Title: NDUFV2 – NADH dehydrogenase [ubiquinone] flavoprotein 2, mitochondrial in Felis catus [A0ABI7W9K3]

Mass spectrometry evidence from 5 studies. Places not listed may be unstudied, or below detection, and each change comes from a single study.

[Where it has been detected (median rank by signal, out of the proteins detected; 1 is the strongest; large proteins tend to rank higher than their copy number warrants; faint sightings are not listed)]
- heart: rank 190 of 530 (1 study)
- brain: rank 320 of 1300 (1 study)
- oocytes: rank 530 of 3200 (1 study)
- skeletal muscle: rank 470 of 2100 (1 study)
- renal cortex: rank 800 of 2600 (1 study)
- renal medulla: rank 900 of 2400 (1 study)